## N-Amidinoaspartic acid

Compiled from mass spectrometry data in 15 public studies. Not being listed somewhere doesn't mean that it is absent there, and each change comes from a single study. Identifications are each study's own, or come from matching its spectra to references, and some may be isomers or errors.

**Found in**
blood plasma (Homo sapiens) | 2 studies
blood serum (Canis lupus familiaris) | 1 study
pancreas (Homo sapiens) | 1 study
blood serum (Homo sapiens) | 1 study
liver (Homo sapiens) | 1 study
platelets (Homo sapiens) | 1 study
liver (Macaca fascicularis) | 1 study
blood serum (Macaca fascicularis) | 1 study
hepatic portal vein serum (Macaca fascicularis) | 1 study
urine (Mus musculus with Bacteroides thetaiotaomicron) | 1 study
urine (Mus musculus with Clostridium sporogenes) | 1 study
urine (Mus musculus with Anaerostipes sp.) | 1 study
urine (Mus musculus with Citrobacter portucalensis) | 1 study
lung (Mus musculus) | 1 study
kidney (Mus musculus) | 1 study
extraocular muscle (Mus musculus) | 1 study
quadriceps muscle (Mus musculus) | 1 study
liver (Rattus norvegicus) | 1 study
brain (Rattus norvegicus) | 1 study
blood plasma (Tamiasciurus hudsonicus) | 1 study

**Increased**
cecal contents of adult male Swiss Webster mice | conventional microbiota vs germ-free | 8.5× (n=3)
feces of adult male Swiss Webster mice | conventional microbiota vs germ-free | 10× (n=3)
lung of adult male C57BL/6 mice | ischemic acute kidney injury (24 h) vs sham surgery (24 h) | 6.1× (n=10)
lung of adult male C57BL/6 mice | ischemic acute kidney injury (7 days) vs sham surgery (7 days) | 4.2× (n=6)
urine of adult male Swiss Webster mice | conventional microbiota vs germ-free | 2.5× (n=3)

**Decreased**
liver of female rats | involution day 4 vs lactation day 10 | 3.7× (n=4)
liver of female rats | involution day 8 vs lactation day 10 | 2.4× (n=5)